## VIT_00s0551g00010 3-isopropylmalate dehydratase in Vitis vinifera [A5B9M3]

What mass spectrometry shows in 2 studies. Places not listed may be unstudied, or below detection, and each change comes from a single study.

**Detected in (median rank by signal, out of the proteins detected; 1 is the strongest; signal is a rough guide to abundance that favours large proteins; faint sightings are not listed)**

berry mesocarp: rank 200 of 1400 (1 study)
leaf (Vitis vinifera with Grapevine red blotch virus): rank 440 of 3000 (1 study)
leaf: rank 440 of 2900 (1 study)
leaf petiole: rank 870 of 3900 (1 study)
leaf petiole (Vitis vinifera with Grapevine red blotch virus): rank 950 of 4000 (1 study)
young leaf (Vitis vinifera with Grapevine red blotch virus): rank 1000 of 2400 (1 study)
young leaf: rank 1100 of 2400 (1 study)

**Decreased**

veraison vs pre-veraison [berry mesocarp of Niagara Rosada grapevine]: 2.2× (n=3)
post-veraison vs pre-veraison [berry mesocarp of Niagara Rosada grapevine]: 2.1× (n=3)